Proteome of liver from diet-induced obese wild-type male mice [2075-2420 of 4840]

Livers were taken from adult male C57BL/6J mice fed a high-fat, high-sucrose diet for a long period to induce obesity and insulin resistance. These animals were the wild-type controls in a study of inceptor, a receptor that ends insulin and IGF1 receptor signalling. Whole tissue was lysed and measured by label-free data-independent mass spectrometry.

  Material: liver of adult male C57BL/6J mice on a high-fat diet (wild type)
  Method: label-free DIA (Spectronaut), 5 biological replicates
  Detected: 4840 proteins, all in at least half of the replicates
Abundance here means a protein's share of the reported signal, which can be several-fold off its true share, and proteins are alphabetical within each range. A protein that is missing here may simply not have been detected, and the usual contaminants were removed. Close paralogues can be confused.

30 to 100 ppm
Aacs; Aars1; Abcc2; Abcg2; Acad8; Acin1; Acox2; Actbl2; Actn1; Ahcyl2; Akr1b1; Akr1e2; Akt1; Amt; Amy2a5; Anxa3; Ap1m1; Ap3d1; Apex1; Apoa5; Apoh; Appl1.
Arfip1; Arl6ip1; Armc1; Ascc1; Aspscr1; Atl3; Atp2a2; Atp6v0a1; Atp6v1b2; Atpif1; Atxn10; Atxn2; Azi2; C9; Cadm1; Cadps2; Caprin1; Cast; Cd1d1; Cd38; Cd82; Cfd.
Cherp; Col6a2; Colgalt1; Commd5; Cops2; Cops8; Cox19; Csrp1; Cul1; Cul4b; Dag1; Dcxr; Ddhd2; Ddx42; Dera; Derl2; Des; Dkc1; Dlg4; Dnajc22; Dynlrb1; Ecsit.
Eea1; Eif6; Entpd1; Epb41l3; Eppk1; Eps15; Eps15l1; Erlin2; Etnppl; Exoc4; F11r; Fabp7; Fam114a2; Fam210a; Fech; Fis1; Flnc; Fn3k; Fndc3a; Fubp3; Fuom; Gabarap.
Gale; Galk1; Gatad2a; Gba2; Gch1; Gid8; Gigyf1; Gigyf2; Git2; Gm29609; Gmppa; Gna13; Gnai2; Golga4; Golim4; Gpalpp1; Gpd1l; Gprin3; Gpx3; Grwd1; Gsdmd; Gstm7.
Gstt2; Gtf2e2; Hars1; Hexa; Hmga1; Hnrnpul1; Hykk; Ibtk; Ighg2c; Ints12; Ipo7; Iqsec1; Irgm1; Itgav; Kif13b; Kif1b; Kng2; Lars1; Lclat1; Lgals3bp; Limd1; Lpcat3.
Lpgat1; Lrba; Lrpap1; Lsm4; Luc7l; Luzp1; Macf1; Map2k6; Matk; Mcrip1; Mfn2; Mib1; Mphosph10; Mrpl27; Mrpl38; Mrpl40; Mrpl41; Mrpl49; Mrpl50; Mrpl51; Mrps2; Mrps34.
Mrps5; Msi2; Mtarc1; Mtmr10; Mtnd5; Mylk; Myo18a; Myo1b; Naa50; Naalad2; Nagk; Nans; Naprt; Nars2; Nat8f1; Nckap1; Ndufa11; Ndufaf4; Ndufb3; Neb; Nfia; Niban1.
Nln; Nmnat3; Nono; Nsun2; Nt5dc1; Nubpl; Nudt8; Nup43; Nup62; Ogfr; Osbp; Otud6b; Pacsin2; Pard3; Parp9; Pcdh1; Pcf11; Pex11a; Phax; Phkb; Pid1; Pigs.
Pitrm1; Pkn1; Plekha5; Plg; Plrg1; Pnpla8; Ppie; Ppp1r21; Ppp2r2a; Ppp4r3a; Pqbp1; Prorsd1; Proz; Prpf19; Prpf3; Prpf8; Psmd10; Psmd12; Psmd5; Pspc1; Pten; Ptgs1.
Ptrh2; Pxmp2; Pycr3; Rab3gap2; Rab4a; Rab5b; Rabgef1; Rbm26; Rbmx; Reep3; Relch; Retreg2; Ripk1; Rnase4; Rnf113a2; Rnf114; Rtn4ip1; Saraf; Scamp1; Scfd1; Scly; Sec16a.
Sec16b; Sec23ip; Septin4; Septin8; Serpina1c; Serpinh1; Sh3bgrl3; Shank2; Sirt2; Slc25a12; Slc25a20; Slc25a45; Slc30a1; Smad2; Smpdl3a; Snrpa; Sntb1; Snupn; Sparcl1; Sra1; Srsf9; Stat6.
Stom; Stoml2; Sult1c2; Taok3; Tardbp; Tbc1d5; Tex264; Tha1; Thoc7; Thop1; Thumpd3; Timm8b; Tjp1; Tmco1; Tmem11; Tmem19; Tom1l2; Trip11; Tsfm; Tsnax; Tspoap1; Ttll12.
U2af1; Ubap2l; Ube2h; Ugt1a9; Upf2; Usp14; Usp19; Usp4; Usp7; Vps4a; Vti1b; Wapl; Washc4; Wdr43; Wdr45; Ykt6; Zfand2b; Zfp644; Zmym4.

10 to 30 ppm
Amy1; Ap1b1; Arfgef2; Arhgef12; Atg7; Brap; Cask; Chmp7; Cul4a; Dbn1; Emc8; Ezr.
Gripap1; Gstp3; Ilf3; Kalrn; Lias; Lmo7; Mprip; Mrps30; Npc1; Nup98; Pfdn1; Phka1.
Pkp2; Plpp1; Psph; Rasip1; Safb; Shfl; Srr; Tbcc; Tfb1m; Timm44; Tln2; Tmem167a.
Trappc3; Ufd1; Zc3h14; Zfand1; Znf592.